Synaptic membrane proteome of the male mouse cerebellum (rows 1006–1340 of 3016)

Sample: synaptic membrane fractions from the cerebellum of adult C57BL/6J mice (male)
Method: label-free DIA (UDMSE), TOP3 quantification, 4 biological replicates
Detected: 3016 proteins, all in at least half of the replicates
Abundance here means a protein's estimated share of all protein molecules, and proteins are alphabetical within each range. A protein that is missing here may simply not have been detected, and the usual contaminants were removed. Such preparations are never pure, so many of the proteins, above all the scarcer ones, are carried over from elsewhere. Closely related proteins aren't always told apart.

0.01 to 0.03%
Aars1 – Alanine--tRNA ligase, cytoplasmic
Abcb7 – Iron-sulfur clusters transporter ABCB7, mitochondrial
Abcf3 – ATP-binding cassette sub-family F member 3
Acadsb – Short/branched chain specific acyl-CoA dehydrogenase, mitochondrial
Acot11 – Acyl-coenzyme A thioesterase 11
Acot2 – Acyl-coenzyme A thioesterase 2, mitochondrial
Actn1 – Alpha-actinin-1
Actn4 – Alpha-actinin-4
Adgrv1 – Adhesion G-protein coupled receptor V1
Adh5 – Alcohol dehydrogenase class-3
Agpat3 – 1-acyl-sn-glycerol-3-phosphate acyltransferase gamma
Ahcy – Adenosylhomocysteinase
Ak3 – GTP:AMP phosphotransferase AK3, mitochondrial
Akap12 – A-kinase anchor protein 12
Aldh18a1 – Delta-1-pyrroline-5-carboxylate synthase
Aldh4a1 – Delta-1-pyrroline-5-carboxylate dehydrogenase, mitochondrial
Alyref – THO complex subunit 4
Ap3b2 – AP-3 complex subunit beta-2
Apex1 – DNA repair nuclease/redox regulator APEX1
Api5 – Apoptosis inhibitor 5
App – Amyloid-beta precursor protein
Arf5 – ADP-ribosylation factor 5
Arhgap21 – Rho GTPase-activating protein 21
Arhgef7 – Rho guanine nucleotide exchange factor 7
Arl8a – ADP-ribosylation factor-like protein 8A
Arl8b – ADP-ribosylation factor-like protein 8B
Armc1 – Armadillo repeat-containing protein 1
Atp12a – Potassium-transporting ATPase alpha chain 2
Atp5mk – ATP synthase F(0) complex subunit k, mitochondrial
Atp5pf – ATP synthase peripheral stalk subunit F6, mitochondrial
Atp6v1e2 – V-type proton ATPase subunit E 2
Atr – Serine/threonine-protein kinase ATR
Brsk2 – Serine/threonine-protein kinase BRSK2
Cacna1a – Voltage-dependent P/Q-type calcium channel subunit alpha-1A
Cacna1s – Voltage-dependent L-type calcium channel subunit alpha-1S
Cacng8 – Voltage-dependent calcium channel gamma-8 subunit
Cadm1 – Cell adhesion molecule 1
Cadps – Calcium-dependent secretion activator 1
Cadps2 – Calcium-dependent secretion activator 2
Camkk2 – Calcium/calmodulin-dependent protein kinase kinase 2
Cat – Catalase
Cbln3 – Cerebellin-3
Ccdc88a – Girdin
Ccny – Cyclin-Y
Cd200 – OX-2 membrane glycoprotein
Cd38 – ADP-ribosyl cyclase/cyclic ADP-ribose hydrolase 1
Cdc37 – Hsp90 co-chaperone Cdc37
Cdh15 – Cadherin-15
Cdk5 – Cyclin-dependent kinase 5
Cep152 – Centrosomal protein of 152 kDa
Cfl2 – Cofilin-2
Chd1 – Chromodomain-helicase-DNA-binding protein 1
Chn2 – Beta-chimaerin
Ckap4 – Cytoskeleton-associated protein 4
Clybl – Citramalyl-CoA lyase, mitochondrial
Cmas – N-acylneuraminate cytidylyltransferase
Cmpk1 – UMP-CMP kinase
Cpe – Carboxypeptidase E
Cpne9 – Copine-9
Cyb5r1 – NADH-cytochrome b5 reductase 1
Cyb5r3 – NADH-cytochrome b5 reductase 3
Dab2ip – Disabled homolog 2-interacting protein
Dag1 – Dystroglycan 1
Dclk1 – Serine/threonine-protein kinase DCLK1
Dctn4 – Dynactin subunit 4
Ddah2 – Putative hydrolase DDAH2
Ddx1 – ATP-dependent RNA helicase DDX1
Decr1 – 2,4-dienoyl-CoA reductase [(3E)-enoyl-CoA-producing], mitochondrial
Dhx9 – ATP-dependent RNA helicase A
Dip2b – Disco-interacting protein 2 homolog B
Dnah2 – Dynein axonemal heavy chain 2
Dnajb11 – DnaJ homolog subfamily B member 11
Dnajc5 – DnaJ homolog subfamily C member 5
Dnajc6 – Auxilin
Dner – Delta and Notch-like epidermal growth factor-related receptor
Dync1i2 – Cytoplasmic dynein 1 intermediate chain 2
Dync1li1 – Cytoplasmic dynein 1 light intermediate chain 1
Dync1li2 – Cytoplasmic dynein 1 light intermediate chain 2
Dysf – Dysferlin
Eea1 – Early endosome antigen 1
Efr3b – Protein EFR3 homolog B
Eif4a1 – Eukaryotic initiation factor 4A-I
Eif4a2 – Eukaryotic initiation factor 4A-II
Eif4h – Eukaryotic translation initiation factor 4H
Eloc – Elongin-C
Emd – Emerin
Ep300 – Histone acetyltransferase p300
Ephb2 – Ephrin type-B receptor 2
Eprs1 – Bifunctional glutamate/proline--tRNA ligase
Eps15l1 – Epidermal growth factor receptor substrate 15-like 1
Erh – Enhancer of rudimentary homolog
Exog – Nuclease EXOG, mitochondrial
Ezr – Ezrin
Fabp5 – Fatty acid-binding protein 5
Fahd2a – Oxaloacetate tautomerase Fahd2a, mitochondrial
Fam131b – Protein FAM131B
Fam171a2 – Protein FAM171A2
Fam210a – Protein FAM210A
Fam98b – Protein FAM98B
Fat2 – Protocadherin Fat 2
Fat4 – Protocadherin Fat 4
Fbxo2 – F-box only protein 2
Fhl1 – Four and a half LIM domains protein 1
Fis1 – Mitochondrial fission 1 protein
Fkbp1a – Peptidyl-prolyl cis-trans isomerase FKBP1A
Fkbp2 – Peptidyl-prolyl cis-trans isomerase FKBP2
Flot2 – Flotillin-2
Fnbp1 – Formin-binding protein 1
Fscn1 – Fascin
G3bp2 – Ras GTPase-activating protein-binding protein 2
Gabra2 – Gamma-aminobutyric acid receptor subunit alpha-2
Gabrb1 – Gamma-aminobutyric acid receptor subunit beta-1
Gabrb3 – Gamma-aminobutyric acid receptor subunit beta-3
Ganab – Neutral alpha-glucosidase AB
Gcc2 – GRIP and coiled-coil domain-containing protein 2
Gcn1 – Stalled ribosome sensor GCN1
Gcsh – Glycine cleavage system H protein, mitochondrial
Get3 – ATPase GET3
Ggt7 – Glutathione hydrolase 7
Gnai3 – Guanine nucleotide-binding protein G(i) subunit alpha-3
Gng7 – Guanine nucleotide-binding protein G(I)/G(S)/G(O) subunit gamma-7
Gpd1l – Glycerol-3-phosphate dehydrogenase 1-like protein
Gpsm1 – G-protein-signaling modulator 1
Grin1 – Glutamate receptor ionotropic, NMDA 1
Gsk3a – Glycogen synthase kinase-3 alpha
Gsn – Gelsolin
Gsr – Glutathione reductase, mitochondrial
Gstp1 – Glutathione S-transferase P 1
Hadh – Hydroxyacyl-coenzyme A dehydrogenase, mitochondrial
Hdhd2 – Haloacid dehalogenase-like hydrolase domain-containing protein 2
Hibch – 3-hydroxyisobutyryl-CoA hydrolase, mitochondrial
Hmox2 – Heme oxygenase 2
Hnrnpf – Heterogeneous nuclear ribonucleoprotein F
Huwe1 – E3 ubiquitin-protein ligase HUWE1
Hycc2 – Hyccin 2
Hydin – Hydrocephalus-inducing protein
Iglon5 – IgLON family member 5
Ilf2 – Interleukin enhancer-binding factor 2
Impa1 – Inositol monophosphatase 1
Iqsec2 – IQ motif and SEC7 domain-containing protein 2
Iqsec3 – IQ motif and SEC7 domain-containing protein 3
Itpka – Inositol-trisphosphate 3-kinase A
Itpr2 – Inositol 1,4,5-trisphosphate-gated calcium channel ITPR2
Itsn1 – Intersectin-1
Ivd – Isovaleryl-CoA dehydrogenase, mitochondrial
Jup – Junction plakoglobin
Kcna1 – Potassium voltage-gated channel subfamily A member 1
Kcnj10 – ATP-sensitive inward rectifier potassium channel 10
Kcnma1 – Calcium-activated potassium channel subunit alpha-1
Kcnq5 – Potassium voltage-gated channel subfamily KQT member 5
Kctd8 – BTB/POZ domain-containing protein KCTD8
Kdm5a – Lysine-specific demethylase 5A
Kif15 – Kinesin-like protein KIF15
Kif2a – Kinesin-like protein KIF2A
Klc1 – Kinesin light chain 1
Kpnb1 – Importin subunit beta-1
Lancl2 – LanC-like protein 2
Llgl1 – Lethal(2) giant larvae protein homolog 1
Lmnb2 – Lamin-B2
Luc7l2 – Putative RNA-binding protein Luc7-like 2
Lyn – Tyrosine-protein kinase Lyn
Manf – Mesencephalic astrocyte-derived neurotrophic factor
Mapre1 – Microtubule-associated protein RP/EB family member 1
Mapre3 – Microtubule-associated protein RP/EB family member 3
Mblac2 – Acyl-coenzyme A thioesterase MBLAC2
Mctp1 – Multiple C2 and transmembrane domain-containing protein 1
Mecr – Enoyl-[acyl-carrier-protein] reductase, mitochondrial
Micos13 – MICOS complex subunit MIC13
Micu1 – Calcium uptake protein 1, mitochondrial
Micu3 – Calcium uptake protein 3, mitochondrial
Mrgprf – Mas-related G-protein coupled receptor member F
Mrps34 – Small ribosomal subunit protein mS34
Mtnd5 – NADH-ubiquinone oxidoreductase chain 5
Myh1 – Myosin-1
Myh14 – Myosin-14
Myh7 – Myosin-7
Myo1g – Unconventional myosin-Ig
Nars1 – Asparagine--tRNA ligase, cytoplasmic
Nav3 – Neuron navigator 3
Ncald – Neurocalcin-delta
Ncam2 – Neural cell adhesion molecule 2
Ncl – Nucleolin
Ndufa3 – NADH dehydrogenase [ubiquinone] 1 alpha subcomplex subunit 3
Ndufaf2 – NADH dehydrogenase [ubiquinone] 1 alpha subcomplex assembly factor 2
Ndufv3 – NADH dehydrogenase [ubiquinone] flavoprotein 3, mitochondrial
Nf1 – Neurofibromin
Nipbl – Nipped-B-like protein
Nipsnap1 – Protein NipSnap homolog 1
Nlgn2 – Neuroligin-2
Nlgn3 – Neuroligin-3
Nme1 – Nucleoside diphosphate kinase A
Nono – Non-POU domain-containing octamer-binding protein
Npepps – Puromycin-sensitive aminopeptidase
Nrxn1 – Neurexin-1
Nrxn2 – Neurexin-2
Ntrk2 – BDNF/NT-3 growth factors receptor
Oat – Ornithine aminotransferase, mitochondrial
Ociad1 – OCIA domain-containing protein 1
Oxr1 – Oxidation resistance protein 1
Pabpc1 – Polyadenylate-binding protein 1
Paics – Bifunctional phosphoribosylaminoimidazole carboxylase/phosphoribosylaminoimidazole succinocarboxamide synthetase
Pak1 – Serine/threonine-protein kinase PAK 1
Pakap – PALM2-AKAP2 fusion protein
Pcnt – Pericentrin
Pdcd6ip – Programmed cell death 6-interacting protein
Pdk2 – [Pyruvate dehydrogenase (acetyl-transferring)] kinase isozyme 2, mitochondrial
Pdp1 – [Pyruvate dehydrogenase [acetyl-transferring]]-phosphatase 1, mitochondrial
Pdxk – Pyridoxal kinase
Pfkl – ATP-dependent 6-phosphofructokinase, liver type
Pfn1 – Profilin-1
Pgm1 – Phosphoglucomutase-1
Pgrmc1 – Membrane-associated progesterone receptor component 1
Phyhipl – Phytanoyl-CoA hydroxylase-interacting protein-like
Picalm – Phosphatidylinositol-binding clathrin assembly protein
Pip4k2b – Phosphatidylinositol 5-phosphate 4-kinase type-2 beta
Pip5k1c – Phosphatidylinositol 4-phosphate 5-kinase type-1 gamma
Pitpnm1 – Membrane-associated phosphatidylinositol transfer protein 1
Plcb1 – 1-phosphatidylinositol 4,5-bisphosphate phosphodiesterase beta-1
Plekhd1 – Pleckstrin homology domain-containing family D member 1
Plxnb1 – Plexin-B1
Plxnb2 – Plexin-B2
Pmfbp1 – Polyamine-modulated factor 1-binding protein 1
Polr2a – DNA-directed RNA polymerase II subunit RPB1
Por – NADPH--cytochrome P450 reductase
Ppfia3 – Liprin-alpha-3
Ppib – Peptidyl-prolyl cis-trans isomerase B
Ppme1 – Protein phosphatase methylesterase 1
Ppp1cc – Serine/threonine-protein phosphatase PP1-gamma catalytic subunit
Ppp1r1b – Protein phosphatase 1 regulatory subunit 1B
Ppp2r5e – Serine/threonine-protein phosphatase 2A 56 kDa regulatory subunit epsilon isoform
Ppp3cb – Serine/threonine-protein phosphatase 2B catalytic subunit beta isoform
Praf2 – PRA1 family protein 2
Prkar2b – cAMP-dependent protein kinase type II-beta regulatory subunit
Prpsap2 – Phosphoribosyl pyrophosphate synthase-associated protein 2
Prune2 – Protein prune homolog 2
Psma5 – Proteasome subunit alpha type-5
Psma6 – Proteasome subunit alpha type-6
Psmb6 – Proteasome subunit beta type-6
Psmc2 – 26S proteasome regulatory subunit 7
Psmc6 – 26S proteasome regulatory subunit 10B
Psmd11 – 26S proteasome non-ATPase regulatory subunit 11
Ptma – Prothymosin alpha
Rab24 – Ras-related protein Rab-24
Rab2b – Ras-related protein Rab-2B
Rab3c – Ras-related protein Rab-3C
Rack1 – Small ribosomal subunit protein RACK1
Rap1a – Ras-related protein Rap-1A
Rap2a – Ras-related protein Rap-2a
Rasgrf2 – Ras-specific guanine nucleotide-releasing factor 2
Rbm39 – RNA-binding protein 39
Rdh11 – Retinol dehydrogenase 11
Rgs7 – Regulator of G-protein signaling 7
Rock2 – Rho-associated protein kinase 2
Rpl10a – Large ribosomal subunit protein uL1
Rpl13 – Large ribosomal subunit protein eL13
Rpl13a – Large ribosomal subunit protein uL13
Rpl15 – Large ribosomal subunit protein eL15
Rpl21 – Large ribosomal subunit protein eL21
Rpl22 – Large ribosomal subunit protein eL22
Rpl24 – Large ribosomal subunit protein eL24
Rpl27 – Large ribosomal subunit protein eL27
Rpl34 – Large ribosomal subunit protein eL34
Rps13 – Small ribosomal subunit protein uS15
Rps16 – Small ribosomal subunit protein uS9
Rps17 – Small ribosomal subunit protein eS17
Rps20 – Small ribosomal subunit protein uS10
Rps24 – Small ribosomal subunit protein eS24
Rps25 – Small ribosomal subunit protein eS25
Rps26 – Small ribosomal subunit protein eS26
Rps6ka1 – Ribosomal protein S6 kinase alpha-1
Rps7 – Small ribosomal subunit protein eS7
Rps9 – Small ribosomal subunit protein uS4
Rufy3 – Protein RUFY3
Sars1 – Serine--tRNA ligase, cytoplasmic
Sbf1 – Myotubularin-related protein 5
Scn1a – Sodium channel protein type 1 subunit alpha
Scn1b – Sodium channel regulatory subunit beta-1
Scn3a – Sodium channel protein type 3 subunit alpha
Sec23a – Protein transport protein Sec23A
Shank3 – SH3 and multiple ankyrin repeat domains protein 3
Shisa6 – Protein shisa-6
Shmt2 – Serine hydroxymethyltransferase, mitochondrial
Skt – Sickle tail protein
Slc12a6 – Solute carrier family 12 member 6
Slc1a4 – Neutral amino acid transporter A
Slc25a1 – Tricarboxylate transport protein, mitochondrial
Slc25a23 – Mitochondrial adenyl nucleotide antiporter SLC25A23
Slc25a46 – Mitochondrial outer membrane protein SLC25A46
Slc27a1 – Long-chain fatty acid transport protein 1
Slc6a1 – Sodium- and chloride-dependent GABA transporter 1
Slc6a5 – Sodium- and chloride-dependent glycine transporter 2
Slc7a14 – Solute carrier family 7 member 14
Slc7a5 – Large neutral amino acids transporter small subunit 1
Smarca1 – SWI/SNF-related matrix-associated actin-dependent regulator of chromatin subfamily A member 1
Smarcc2 – SWI/SNF complex subunit SMARCC2
Smc1a – Structural maintenance of chromosomes protein 1A
Sncb – Beta-synuclein
Snta1 – Alpha-1-syntrophin
Specc1 – Cytospin-B
Srgap2 – SLIT-ROBO Rho GTPase-activating protein 2
Srsf1 – Serine/arginine-rich splicing factor 1
Srsf2 – Serine/arginine-rich splicing factor 2
Strn3 – Striatin-3
Suclg2 – Succinate--CoA ligase [GDP-forming] subunit beta, mitochondrial
Sugt1 – Protein SGT1 homolog
Syncrip – Heterogeneous nuclear ribonucleoprotein Q
Syngap1 – Ras/Rap GTPase-activating protein SynGAP
Synj2bp – Synaptojanin-2-binding protein
Syt7 – Synaptotagmin-7
Tardbp – TAR DNA-binding protein 43
Tdrkh – Tudor and KH domain-containing protein
Tecpr1 – Tectonin beta-propeller repeat-containing protein 1
Them4 – Acyl-coenzyme A thioesterase THEM4
Timm29 – Mitochondrial import inner membrane translocase subunit Tim29
Timm44 – Mitochondrial import inner membrane translocase subunit TIM44
Timm8a1 – Mitochondrial import inner membrane translocase subunit Tim8 A
Timm9 – Mitochondrial import inner membrane translocase subunit Tim9
Tmem266 – Transmembrane protein 266
Tmpo – Lamina-associated polypeptide 2, isoforms beta/delta/epsilon/gamma
Tmx4 – Thioredoxin-related transmembrane protein 4
Tom1l2 – TOM1-like protein 2
Tpm1 – Tropomyosin alpha-1 chain
Tra2b – Transformer-2 protein homolog beta
Trank1 – TPR and ankyrin repeat-containing protein 1
Trim3 – Tripartite motif-containing protein 3
Triobp – TRIO and F-actin-binding protein
Ttc7b – Tetratricopeptide repeat protein 7B
Twf1 – Twinfilin-1
Ugp2 – UTP--glucose-1-phosphate uridylyltransferase
Unc13a – Protein unc-13 homolog A
Usp5 – Ubiquitin carboxyl-terminal hydrolase 5
Vat1 – Synaptic vesicle membrane protein VAT-1 homolog
Vcl – Vinculin
Wasf3 – Actin-binding protein WASF3
Wdr48 – WD repeat-containing protein 48